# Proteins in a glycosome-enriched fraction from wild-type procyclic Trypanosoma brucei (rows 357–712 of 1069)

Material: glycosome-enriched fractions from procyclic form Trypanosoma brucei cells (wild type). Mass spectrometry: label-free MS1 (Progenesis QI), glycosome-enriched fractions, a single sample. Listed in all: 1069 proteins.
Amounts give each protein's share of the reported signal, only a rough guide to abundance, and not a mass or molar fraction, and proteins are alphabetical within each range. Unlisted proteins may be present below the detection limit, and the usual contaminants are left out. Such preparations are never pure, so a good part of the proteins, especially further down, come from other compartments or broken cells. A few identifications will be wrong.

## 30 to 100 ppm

| Id | Description |
| --- | --- |
| GSK3 | Glycogen synthase kinase 3 |
| Tb11.0560 | intraflagellar transport protein 172 |
| Tb11.1390 | Transmembrane protein |
| Tb11.1780.1-p1 | retrotransposon hot spot protein 1 (RHS1, pseudogene), putative |
| Tb11.1790.1-p1 | retrotransposon hot spot protein (RHS, pseudogene), putative |
| Tb11.v5.0325.1-p1 | retrotransposon hot spot (RHS) protein, putative |
| Tb11.v5.0397.1-p1 | ATP-dependent zinc metallopeptidase, putative |
| Tb927.1.1560 | vesicular-fusion protein nsf, putative |
| Tb927.1.2430:mRNA-p1 | histone H3, putative |
| Tb927.1.2820 | pteridine transporter, putative |
| TB927.1.3950 | alanine aminotransferase |
| TB927.1.4310 | Flagellum attachment zone protein 2 |
| TB927.1.4420 | ABC transporter, putative |
| Tb927.10.10140:mRNA-p1 | paraflagellar rod component, putative |
| Tb927.10.10390:mRNA-p1 | trypanothione reductase |
| Tb927.10.10610:mRNA-p1 | protein tyrosine phosphatase, putative |
| Tb927.10.1070:mRNA-p1 | cdc2-related kinase 1 |
| Tb927.10.11310:mRNA-p1 | intraflagellar transport protein 57/55 |
| Tb927.10.11760:mRNA-p1 | pumilio/PUF RNA binding protein 6 |
| Tb927.10.12260:mRNA-p1 | cytosolic nonspecific dipeptidase, putative |
| Tb927.10.12710:mRNA-p1 | heat shock protein 110, putative |
| Tb927.10.12890:mRNA-p1 | bifunctional aminoacyl-tRNA synthetase, putative |
| Tb927.10.12960:mRNA-p1 | Ras-related protein Rab5A |
| Tb927.10.13280:mRNA-p1 | hypothetical protein, conserved |
| Tb927.10.13430:mRNA-p1 | citrate synthase, putative |
| Tb927.10.13510:mRNA-p1 | zinc metallopeptidase, putative |
| Tb927.10.14030:mRNA-p1 | hypothetical protein, conserved |
| Tb927.10.14140:mRNA-p1 | pyruvate kinase 1 |
| Tb927.10.14150:mRNA-p1 | nuclear segregation protein, putative |
| Tb927.10.14500:mRNA-p1 | hypothetical protein, conserved |
| Tb927.10.14740:mRNA-p1 | hypothetical protein, conserved |
| Tb927.10.14750:mRNA-p1 | fibrillarin, putative |
| Tb927.10.15180:mRNA-p1 | nucleosome assembly protein, putative |
| Tb927.10.15250:mRNA-p1 | paraflagellar rod component, putative |
| Tb927.10.1550:mRNA-p1 | proteasome regulatory non-ATP-ase subunit 5 |
| Tb927.10.220:mRNA-p1 | 60S ribosomal protein L37a, putative |
| Tb927.10.2290:mRNA-p1 | chaperone protein DnaJ, putative |
| Tb927.10.2490:mRNA-p1 | glucose-6-phosphate 1-dehydrogenase |
| Tb927.10.2530:mRNA-p1 | adenylate kinase, putative |
| Tb927.10.2770:mRNA-p1 | eukaryotic translation initiation factor 5, putative |
| Tb927.10.3040:mRNA-p1 | hypothetical protein, conserved |
| Tb927.10.3080:mRNA-p1 | methionine biosynthetic protein, putative |
| Tb927.10.4240:mRNA-p1 | hypothetical protein, conserved |
| Tb927.10.4280:mRNA-p1 | ubiquinol-cytochrome c reductase complex 14kD subunit, putative |
| Tb927.10.470:mRNA-p1 | choline dehydrogenase, putative |
| Tb927.10.4760:mRNA-p1 | Integral membrane protein DUF106, putative |
| Tb927.10.510:mRNA-p1 | Present in the outer mitochondrial membrane proteome 19 |
| Tb927.10.540:mRNA-p1 | ATP-dependent RNA helicase SUB2, putative |
| Tb927.10.5930:mRNA-p1 | NEK family Serine/threonine-protein kinase, putative |
| Tb927.10.6050:mRNA-p1 | clathrin heavy chain |
| Tb927.10.6060:mRNA-p1 | universal minicircle sequence binding protein 2 |
| Tb927.10.6070:mRNA-p1 | universal minicircle sequence binding protein 1 |
| Tb927.10.6180:mRNA-p1 | hypothetical protein, conserved |
| Tb927.10.6810:mRNA-p1 | guanylate kinase, putative |
| Tb927.10.6880:mRNA-p1 | glyceraldehyde 3-phosphate dehydrogenase, cytosolic |
| Tb927.10.7020.1-p1 | acid phosphatase, putative |
| Tb927.10.7930:mRNA-p1 | 2,3-bisphosphoglycerate-independent phosphoglycerate mutase |
| Tb927.10.8320:mRNA-p1 | cytochrome oxidase subunit IX, putative |
| Tb927.11.10020:mRNA-p1 | short-chain dehydrogenase, putative |
| Tb927.11.10060:mRNA-p1 | Biotin--acetyl-CoA-carboxylase ligase, putative |
| Tb927.11.10160:mRNA-p1 | 60S ribosomal protein L22, putative |
| Tb927.11.10510:mRNA-p1 | ubiquinone biosynthesis methyltransferase, putative |
| Tb927.11.1100:mRNA-p1 | cysteine peptidase, Clan CA, family C2, putative |
| Tb927.11.11010:mRNA-p1 | hypothetical protein, conserved |
| Tb927.11.1270:mRNA-p1 | hypothetical protein, conserved |
| Tb927.11.13125:mRNA-p1 | cytochrome oxidase subunit X |
| Tb927.11.13130:mRNA-p1 | membrane-bound acid phosphatase 1 precursor |
| Tb927.11.13250:mRNA-p1 | eukaryotic translation initiation factor 2 gamma, putative |
| Tb927.11.13280:mRNA-p1 | mitochondrial RNA binding protein 2 |
| Tb927.11.13610:mRNA-p1 | rhodanese-like domain containing protein, putative |
| Tb927.11.14090:mRNA-p1 | Double RNA binding domain protein 18 |
| Tb927.11.14250:mRNA-p1 | T-complex protein 1, epsilon subunit, putative |
| Tb927.11.15100:mRNA-p1 |  |
| Tb927.11.15150:mRNA-p1 | 1-acyl-sn-glycerol-3-phosphate acyltransferase, putative |
| Tb927.11.15230:mRNA-p1 | cytosolic coat protein, putative |
| Tb927.11.1540:mRNA-p1 | isovaleryl-coA dehydrogenase, putative |
| Tb927.11.15550:mRNA-p1 | NADH-cytochrome b5 reductase, putative |
| Tb927.11.15910:mRNA-p1 | iron superoxide dismutase |
| Tb927.11.15950:mRNA-p1 | amino acid transporter, putative |
| Tb927.11.1620:mRNA-p1 | hypothetical protein, conserved |
| Tb927.11.16480:mRNA-p1 | enoyl-CoA hydratase/isomerase family protein, putative |
| Tb927.11.1670:mRNA-p1 | cysteine desulfurase |
| Tb927.11.1710:mRNA-p1 | guide RNA-binding protein of 21 kDa |
| Tb927.11.1890:mRNA-p1 | Serine-threonine kinase receptor-associated protein, putative |
| Tb927.11.2250:mRNA-p1 | conserved protein, unknown function |
| Tb927.11.2300:mRNA-p1 | eukaryotic peptide chain release factor subunit 1, putative |
| Tb927.11.2430:mRNA-p1 | Cytoplasmic dynein 2 heavy chain (DYNC2H2), putative |
| Tb927.11.2470:mRNA-p1 | metallo-peptidase, Clan MF, Family M17 |
| Tb927.11.2750:mRNA-p1 | Present in the outer mitochondrial membrane proteome 12 |
| Tb927.11.3270:mRNA-p1 | squalene monooxygenase, putative |
| Tb927.11.3570:mRNA-p1 | metallo-peptidase, Clan MA(E) Family M1 |
| Tb927.11.4200:mRNA-p1 | mannose-specific lectin, putative |
| Tb927.11.4460:mRNA-p1 | ALBA-Domain Protein |
| Tb927.11.5180:mRNA-p1 | hypothetical protein, conserved |
| Tb927.11.5220:mRNA-p1 | chaperone protein DnaJ, putative |
| Tb927.11.5450:mRNA-p1 | malic enzyme |
| Tb927.11.550:mRNA-p1 | hypothetical protein SCD6.10 |
| Tb927.11.6040:mRNA-p1 | Nodulin-like, putative |
| Tb927.11.6230:mRNA-p1 | protein transport protein SEC61 subunit alpha, putative |
| Tb927.11.6870:mRNA-p1 | 14-3-3 protein 2 |
| Tb927.11.715:mRNA-p1 | dynein light chain LC8, putative |
| Tb927.11.740:mRNA-p1 | eukaryotic translation initiation factor 5A |
| Tb927.11.7900:mRNA-p1 | mitochondrial RNA binding protein 16 |
| Tb927.11.9530:mRNA-p1 | 14-3-3 protein 1 |
| Tb927.2.100:mRNA-p1 | retrotransposon hot spot protein 1 (RHS1), putative |
| Tb927.2.1330:pseudogenic_transcript-p1 | retrotransposon hot spot protein 6 (RHS6), degenerate |
| Tb927.2.2970:mRNA-p1 | mitochondrial carrier protein |
| Tb927.2.340:mRNA-p1 | retrotransposon hot spot protein 4 (RHS4), putative |
| Tb927.2.3610:mRNA-p1 | hypothetical protein, conserved |
| Tb927.2.380:mRNA-p1 | retrotransposon hot spot protein 2 (RHS2), putative |
| Tb927.2.450:mRNA-p1 | retrotransposon hot spot protein 4 (RHS4), putative |
| Tb927.2.5660:mRNA-p1 | adenylate kinase, putative |
| Tb927.2.5980:mRNA-p1 | chaperone protein ClpB1, putative |
| Tb927.2.6090:mRNA-p1 | 60S ribosomal protein L44 |
| Tb927.2.820:pseudogenic_transcript-p1 | retrotransposon hot spot protein 1 (RHS1), interrupted |
| Tb927.3.1080:mRNA-p1 | Present in the outer mitochondrial membrane proteome 23 |
| Tb927.3.1110:mRNA-p1 | Putative intraflagellar transport protein A1 |
| Tb927.3.1370:mRNA-p1 | 40S ribosomal protein S25, putative |
| Tb927.3.2100:mRNA-p1 | hypothetical protein, conserved |
| Tb927.3.2410:mRNA-p1 | Peroxisome biogenesis factor 10 |
| Tb927.3.2600:mRNA-p1 | ATP-dependent DEAD/H RNA helicase, putative |
| Tb927.3.2900:mRNA-p1 | Eukaryotic translation initiation factor 2 subunit alpha |
| Tb927.3.2960:mRNA-p1 | inosine-adenosine-guanosine-nucleosidehydrolase |
| Tb927.3.3130:mRNA-p1 | Present in the outer mitochondrial membrane proteome 24 |
| Tb927.3.3190:mRNA-p1 | Serine/threonine-protein kinase NEK7, putative |
| Tb927.3.4190:mRNA-p1 | endosomal integral membrane protein, putative |
| Tb927.3.4680:mRNA-p1 | RAB GDP dissociation inhibitor alpha, putative |
| Tb927.3.4920:mRNA-p1 | LETM1 and EF-hand domain-containing protein 1, putative |
| Tb927.3.5430:mRNA-p1 | hypothetical protein, conserved |
| Tb927.3.5490:mRNA-p1 | Putative intraflagellar transport protein B2 |
| Tb927.3.5520:mRNA-p1 | 26S proteasome regulatory non-ATPase subunit |
| Tb927.3.680:mRNA-p1 | cytochrome P450, putative |
| Tb927.3.800:mRNA-p1 | Vacuolar iron transporter 1, putative |
| Tb927.4.1270:mRNA-p1 | ruvB-like DNA helicase, putative |
| Tb927.4.1540:mRNA-p1 | NAD dependent epimerase/dehydratase family, putative |
| Tb927.4.1600:mRNA-p1 | AAA domain containing protein, putative |
| Tb927.4.2080:mRNA-p1 | Coiled-coil and C2 domain-containing protein |
| Tb927.4.2450:mRNA-p1 | thioredoxin, putative |
| Tb927.4.2740:mRNA-p1 | p25-alpha, putative |
| Tb927.4.3500:mRNA-p1 | Amastin surface glycoprotein, putative |
| Tb927.4.4210:mRNA-p1 | ATP-dependent zinc metalloprotease AFG3-like, putative |
| Tb927.4.4620:mRNA-p1 | cytochrome oxidase subunit VIII |
| Tb927.4.4910.1:mRNA-p1 | 3,2-trans-enoyl-CoA isomerase, mitochondrial precursor, putative |
| Tb927.4.860:mRNA-p1 | hypothetical protein, conserved |
| Tb927.5.1090:mRNA-p1 | threonyl-tRNA synthetase, putative |
| Tb927.5.1160:mRNA-p1 | Degradation arginine-rich protein for mis-folding, putative |
| Tb927.5.1260:mRNA-p1 | Sulfate transporter N-terminal domain with GLY motif/Sulfate transporter family, putative |
| Tb927.5.1470:mRNA-p1 | NADH-cytochrome b5 reductase, putative |
| Tb927.5.1630:mRNA-p1 | hypothetical protein, conserved |
| Tb927.5.2260:mRNA-p1 | conserved protein |
| Tb927.5.2370:mRNA-p1 | hydrolase, alpha/beta fold family, putative |
| Tb927.5.2380:mRNA-p1 | hydrolase, alpha/beta fold family, putative |
| Tb927.5.2510:mRNA-p1 | hypothetical protein, conserved |
| Tb927.5.2590:mRNA-p1 | Macro domain containing protein, putative |
| Tb927.5.295b | retrotransposon hotspot (RHS) protein 1 |
| Tb927.5.3090:mRNA-p1 | hypothetical protein, conserved |
| Tb927.5.3400:mRNA-p1 | calcium-translocating P-type ATPase |
| Tb927.5.4020:mRNA-p1 | hypothetical protein |
| Tb927.5.4170:mRNA-p1 | histone H4, putative |
| Tb927.5.4350:mRNA-p1 | Nudix hydrolase 2, putative |
| Tb927.5.510:mRNA-p1 | hypothetical protein, conserved |
| Tb927.5.550:mRNA-p1 | V-type proton ATPase subunit D, putative |
| Tb927.5.800:mRNA-p1 | casein kinase I, isoform 2 |
| Tb927.5.960:mRNA-p1 | atpase family aaa domain-containing protein 1 |
| Tb927.6.1570:mRNA-p1 | 2-hydroxy-3-oxopropionate reductase, putative |
| Tb927.6.1880:mRNA-p1 | aspartyl-tRNA synthetase, putative |
| Tb927.6.200:mRNA-p1 | receptor-type adenylate cyclase GRESAG 4, putative |
| Tb927.6.2170:mRNA-p1 | co-chaperone GrpE, putative |
| Tb927.6.2200:mRNA-p1 | DJ-1 family protein, putative |
| Tb927.6.2390:mRNA-p1 | conserved hypothetical protein, putative |
| Tb927.6.2420:mRNA-p1 | p22 protein precursor |
| Tb927.6.2490:mRNA-p1 | succinate dehydrogenase subunit 7 |
| Tb927.6.2600:mRNA-p1 | Protein of unknown function (DUF1077), putative |
| Tb927.6.3940:mRNA-p1 | Autophagy-related protein 27, putative |
| Tb927.6.4130:mRNA-p1 | succinate dehydrogenase subunit 3 |
| Tb927.6.4210:mRNA-p1 | aldehyde dehydrogenase, putative |
| Tb927.6.4500:mRNA-p1 | conserved repeat domain containing protein, putative |
| Tb927.6.4630:mRNA-p1 | kinetoplastid-specific phospho-protein phosphatase, putative |
| Tb927.6.590:mRNA-p1 | hypothetical protein, conserved |
| Tb927.6.640:mRNA-p1 | kinetoplastid-specific phospho-protein phosphatase, putative |
| Tb927.7.1320:mRNA-p1 | 10 kDa heat shock protein, putative |
| Tb927.7.1780:mRNA-p1 | Adenine phosphoribosyltransferase, putative |
| Tb927.7.2190:mRNA-p1 | translocon-associated protein (TRAP), alpha subunit, putative |
| Tb927.7.2440:mRNA-p1 | pyrroline-5-carboxylate reductase, putative |
| Tb927.7.2710:mRNA-p1 | NADH-cytochrome b5 reductase, putative |
| Tb927.7.3590:mRNA-p1 | hypothetical protein, conserved |
| Tb927.7.3680:mRNA-p1 | ubiquitin/ribosomal protein S27a, putative |
| Tb927.7.4470:mRNA-p1 | hypothetical protein, conserved |
| Tb927.7.5340:mRNA-p1 | hypothetical protein, conserved |
| Tb927.7.5790:mRNA-p1 | protein disulfide isomerase, putative |
| Tb927.7.6260:mRNA-p1 | TPR repeat, putative |
| Tb927.7.6420:mRNA-p1 | hypothetical protein, conserved |
| Tb927.7.6440:mRNA-p1 | vesicle transport v-SNARE protein, putative |
| Tb927.7.6830:mRNA-p1 | trans-sialidase, putative |
| Tb927.7.6850:mRNA-p1 | trans-sialidase |
| Tb927.7.710:mRNA-p1 | heat shock 70 kDa protein, putative |
| Tb927.7.7210:mRNA-p1 | Present in the outer mitochondrial membrane proteome 37 |
| Tb927.7.7460:mRNA-p1 | hypothetical protein, conserved |
| Tb927.7.900:mRNA-p1 | hypothetical protein, conserved |
| Tb927.8.1160:mRNA-p1 | vacuolar-type Ca2+-ATPase, putative |
| Tb927.8.1740:mRNA-p1 | Mitochondrial import inner membrane translocase subunit TIM62 |
| Tb927.8.2630:mRNA-p1 | kinesin-C |
| Tb927.8.2740:mRNA-p1 | mitochondrial RNA binding protein |
| Tb927.8.3280:mRNA-p1 | Beta-lactamase superfamily domain containing protein, putative |
| Tb927.8.3690:mRNA-p1 | isocitrate dehydrogenase |
| Tb927.8.5120:mRNA-p1 | cytochrome c |
| Tb927.8.560:mRNA-p1 | hypothetical protein, conserved |
| Tb927.8.5780:mRNA-p1 | phosphatase of regenerating liver-type phosphatase, putative |
| Tb927.8.6080:mRNA-p1 | Glycerophosphoryl diester phosphodiesterase family, putative |
| Tb927.8.6760:mRNA-p1 | IgE-dependent histamine-releasing factor, putative |
| Tb927.8.7040:mRNA-p1 | hypothetical protein, conserved |
| Tb927.8.7530:mRNA-p1 | 3,2-trans-enoyl-CoA isomerase, mitochondrial precursor, putative |
| Tb927.8.760:mRNA-p1 | nucleolar RNA-binding protein |
| Tb927.8.8300:mRNA-p1 | amino acid transporter, putative |
| Tb927.8.900:mRNA-p1 | splicing factor TSR1 |
| Tb927.8.940:mRNA-p1 | hypothetical protein, conserved |
| Tb927.9.10010:mRNA-p1 | chaperone protein DnaJ, putative |
| Tb927.9.10560:mRNA-p1 | Archaic Translocase of outer membrane 19 kDa subunit |
| Tb927.9.11000:mRNA-p1 | ras-related protein RAB7, putative |
| Tb927.9.11220:mRNA-p1 | hypothetical protein, conserved |
| Tb927.9.12070:mRNA-p1 | hypothetical protein, conserved |
| Tb927.9.12200:mRNA-p1 | 60S ribosomal subunit protein L31, putative |
| Tb927.9.12510:mRNA-p1 | ATP-dependent DEAD/H RNA helicase, putative |
| Tb927.9.12650:mRNA-p1 | ubiquitin-activating enzyme E1, putative |
| Tb927.9.12730:mRNA-p1 | chaperone protein DnaJ, putative |
| Tb927.9.13380:mRNA-p1 | Autophagy-related protein 24 |
| Tb927.9.13655:mRNA-p1 | ADP-ribosylation factor, putative |
| Tb927.9.14100:mRNA-p1 | hypothetical protein, conserved |
| Tb927.9.15090:mRNA-p1 | cytosolic coat protein, putative |
| Tb927.9.15360:mRNA-p1 | 40S ribosomal protein S6, putative |
| Tb927.9.17370:pseudogenic_transcript-p1 | variant surface glycoprotein (VSG, pseudogene), putative |
| Tb927.9.1810:mRNA-p1 | 60S ribosomal protein L35, putative |
| Tb927.9.2390:mRNA-p1 | hypothetical protein, conserved |
| Tb927.9.2670:mRNA-p1 | Engulfment and cell motility domain-containing protein |
| Tb927.9.4210:mRNA-p1 | fatty acyl CoA synthetase 3 |
| Tb927.9.5690:mRNA-p1 | 60S acidic ribosomal protein, putative |
| Tb927.9.5730:mRNA-p1 | nucleosome assembly protein-like protein |
| Tb927.9.6100:mRNA-p1 | TFIIF-stimulated CTD phosphatase, putative |
| Tb927.9.6210:mRNA-p1 | arginine kinase |
| Tb927.9.7110:mRNA-p1 | GRAM domain containing protein, putative |
| Tb927.9.7770:mRNA-p1 | spermidine synthase |
| Tb927.9.7830:mRNA-p1 | hypothetical protein, conserved |
| Tb927.9.8100:mRNA-p1 | nascent polypeptide associated complex subunit, putative |
| Tb927.9.8950:mRNA-p1 | metallo- peptidase, Clan M- Family M48 |
| Tb927.9.9550:mRNA-p1 | conserved protein, unknown function |
| Tb927.9.9630:mRNA-p1 | TPR repeat/Tetratricopeptide repeat, putative |

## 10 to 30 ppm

| Id | Name |
| --- | --- |
| ELO2 | Fatty acid elongase 2 |
| Tb11.v5.0810.1-p1 | glutamyl-tRNA synthetase, putative |
| Tb11.v5.1020.1-p1 | retrotransposon hot spot (RHS) protein, putative |
| Tb927.1.2570:mRNA-p1 | coatomer beta subunit |
| TB927.1.2670 | paralyzed flagella 16 |
| TB927.1.4050 | ser/thr protein phosphatase, putative |
| Tb927.10.10720:mRNA-p1 | Tetraspanin family, putative |
| Tb927.10.13660:mRNA-p1 | Domain of unknown function DUF21, putative |
| Tb927.10.13800:mRNA-p1 | hypothetical protein, conserved |
| Tb927.10.14240:mRNA-p1 | N-myristoyltransferase |
| Tb927.10.14510:mRNA-p1 | root hair defective 3 GTP-binding protein (RHD3), putative |
| Tb927.10.14790:mRNA-p1 | metallo-peptidase, Clan MG, Family M24 |
| Tb927.10.1500:mRNA-p1 | methionyl-tRNA synthetase, putative |
| Tb927.10.3280:mRNA-p1 | 60S ribosomal proteins L38, putative |
| Tb927.10.3520:mRNA-p1 | protease regulatory ATPase subunit 4 |
| Tb927.10.4000:mRNA-p1 | methylglutaconyl-CoA hydratase, mitochondrial precursor, putative |
| Tb927.10.4610:mRNA-p1 | dolicholphosphate-mannose synthase, putative |
| Tb927.10.4900:mRNA-p1 | TPR-repeat-containing chaperone protein DNAJ, putative |
| Tb927.10.5810:mRNA-p1 | The ARF-like 2 binding protein BART, putative |
| Tb927.10.660:mRNA-p1 | 2-oxoisovalerate dehydrogenase alpha subunit, putative |
| Tb927.10.7500:mRNA-p1 | fibrillarin |
| Tb927.10.790:mRNA-p1 | vesicle-associated membrane protein, putative |
| Tb927.10.8080:mRNA-p1 | Uncharacterized conserved protein (DUF2042), putative |
| Tb927.10.8410:mRNA-p1 | hypothetical protein, conserved |
| Tb927.10.8830:mRNA-p1 | Flagellum attachment zone protein 5 |
| Tb927.10.8930:mRNA-p1 | paraflagellar rod component, putative |
| Tb927.11.10240:mRNA-p1 | ATP-dependent protease subunit HslV |
| Tb927.11.10370:mRNA-p1 | glycosyl hydrolase-like protein |
| Tb927.11.10690:mRNA-p1 | hypothetical protein, conserved |
| Tb927.11.10780:mRNA-p1 | hypothetical protein, conserved |
| Tb927.11.11720:mRNA-p1 | FG-GAP repeat protein, putative |
| Tb927.11.11740:mRNA-p1 | membrane-bound acid phosphatase, putative |
| Tb927.11.15240:mRNA-p1 | Ras-related protein RAB2B, putative |
| Tb927.11.16830:mRNA-p1 | Rab-like 5, small G protein |
| Tb927.11.2130:mRNA-p1 | proteasome regulatory non-ATP-ase subunit 3 |
| Tb927.11.3250:mRNA-p1 | dynein heavy chain, putative |
| Tb927.11.3620:mRNA-p1 | nucleobase/nucleoside transporter 8.1 |
| Tb927.11.3650:mRNA-p1 | adenylosuccinate synthetase, putative |
| Tb927.11.3740:mRNA-p1 | proteasome regulatory ATPase subunit 2 |
| Tb927.11.3750:mRNA-p1 | NADH-cytochrome b5 reductase, putative |
| Tb927.11.570:mRNA-p1 | DnaJ domain containing protein, putative |
| Tb927.11.6440:mRNA-p1 | hypothetical protein, conserved |
| Tb927.11.6500:mRNA-p1 | 40S ribosomal protein S21, putative |
| Tb927.11.760:mRNA-p1 | protein phosphatase 2C, putative |
| Tb927.11.8990:mRNA-p1 | cation transporter, putative |
| Tb927.2.1100:pseudogenic_transcript-p1 | retrotransposon hot spot protein 3 (RHS3), degenerate |
| Tb927.2.1560:mRNA-p1 | peptidyl-prolyl cis-trans isomerase, putative |
| Tb927.2.2440:mRNA-p1 | proteasome regulatory non-ATPase subunit 6 |
| Tb927.2.4400:mRNA-p1 | hypothetical protein, conserved |
| Tb927.2.4830:mRNA-p1 | TFIIF-stimulated CTD phosphatase, putative |
| Tb927.3.2180:mRNA-p1 | hypothetical protein, conserved |
| Tb927.3.3450:mRNA-p1 | ADP-ribosylation factor-like protein 3, putative |
| Tb927.3.3820:mRNA-p1 | hypothetical protein, conserved |
| Tb927.3.4630:mRNA-p1 | UDP-glucose:glycoprotein glucosyltransferase, putative |
| Tb927.3.5090:mRNA-p1 | tryparedoxin 2, putative |
| Tb927.3.640:mRNA-p1 | hypothetical protein, conserved |
| Tb927.3.930:mRNA-p1 | dynein heavy chain, putative |
| Tb927.4.1510:mRNA-p1 | phospholipid-translocating ATPase, putative |
| Tb927.4.2000:mRNA-p1 | ruvB-like DNA helicase, putative |
| Tb927.4.320:mRNA-p1 | Eukaryotic protein of unknown function (DUF914), putative |
| Tb927.4.4050:mRNA-p1 | glycosomal transporter (GAT1) |
| Tb927.4.4360:mRNA-p1 | monoglyceride lipase, putative |
| Tb927.5.4500:mRNA-p1 | ras-like small GTPase, putative |
| Tb927.5.520:mRNA-p1 | stomatin-like protein, putative |
| Tb927.6.1090:mRNA-p1 | proteasome regulatory ATPase subunit 3 |
| Tb927.6.140:mRNA-p1 | retrotransposon hot spot protein 5 (RHS5), putative |
| Tb927.6.1470:mRNA-p1 | hypothetical protein, conserved |
| Tb927.6.2010:mRNA-p1 | AMP-binding enzyme, putative |
| Tb927.6.2560:mRNA-p1 | hypothetical protein, conserved |
| Tb927.6.2640:mRNA-p1 | importin alpha subunit, putative |
| Tb927.6.3100:mRNA-p1 | Intraflagellar transport complex B protein 46 C terminal, putative |
| Tb927.6.3630:mRNA-p1 | sphingosine 1-phosphate lyase, putative |
| Tb927.6.4090:mRNA-p1 | chaperonin HSP60, mitochondrial precursor, putative |
| Tb927.6.4530:mRNA-p1 | RNA-binding protein, putative |
| Tb927.7.1260:mRNA-p1 | hypothetical protein, conserved |
| Tb927.7.2240:mRNA-p1 | hypothetical protein, conserved |
| Tb927.7.2550:mRNA-p1 | proteasome regulatory ATPase subunit 5 |
| Tb927.7.280:mRNA-p1 | cyclophilin-type peptidyl-prolyl cis-trans isomerase, putative |
| Tb927.7.3630:mRNA-p1 | TPR-repeat-containing chaperone protein DNAJ, putative |
| Tb927.7.3940:mRNA-p1 | mitochondrial carrier protein |
| Tb927.7.4500:mRNA-p1 | PX domain containing protein, putative |
| Tb927.7.4520:mRNA-p1 | Thioredoxin-like, putative |
| Tb927.7.5700:mRNA-p1 | peripherally associated ATOM36 |
| Tb927.7.5820:mRNA-p1 | Monooxygenase, putative |
| Tb927.7.5840:mRNA-p1 | hypothetical protein, conserved |
| Tb927.7.6930:mRNA-p1 | ATPase, putative |
| Tb927.7.7090:mRNA-p1 | hypothetical protein, conserved |
| Tb927.7.7410:mRNA-p1 | oxidoreductase, putative |
| Tb927.7.840:mRNA-p1 | hypothetical protein, conserved |
| Tb927.7.990:mRNA-p1 | chaperone protein DnaJ, putative |
| Tb927.8.1420:mRNA-p1 | acyl-CoA dehydrogenase, mitochondrial precursor, putative |
| Tb927.8.3470:mRNA-p1 | Vesicle transport v-SNARE protein N-terminus, putative |
| Tb927.8.4610:mRNA-p1 | Ras-related protein RabX1 |
| Tb927.8.6450:mRNA-p1 | inhibitor of cysteine peptidase |
| Tb927.8.7350:mRNA-p1 | trans-sialidase, putative |
| Tb927.8.7600:mRNA-p1 | amino acid transporter, putative |
| Tb927.9.10230:mRNA-p1 | Co-chaperone protein P23 |
| Tb927.9.10400:mRNA-p1 | hypothetical protein, conserved |
| Tb927.9.14480:mRNA-p1 | dynein-associated protein, putative |
| Tb927.9.2320:mRNA-p1 | methyltransferase domain containing protein, putative |
| Tb927.9.2450:mRNA-p1 | electon transport protein SCO1/SCO2, putative |
| Tb927.9.3820:mRNA-p1 | syntaxin, putative |
| Tb927.9.4230:mRNA-p1 | fatty acyl CoA synthetase 4 |
| Tb927.9.5040:mRNA-p1 | cAMP-specific phosphodiesterase |
| Tb927.9.5210:mRNA-p1 | glutaminyl-tRNA synthetase, putative |
| Tb927.9.6620:mRNA-p1 | hypothetical protein, conserved |
| Tb927.9.7000:mRNA-p1 | methyltransferase domain containing protein, putative |
| Tb927.9.8410:mRNA-p1 | chaperone protein DnaJ, putative |
| Tb927.9.8450:mRNA-p1 | adenylate kinase |
| Tb927.9.8990:mRNA-p1 | Ankyrin repeats (3 copies), putative |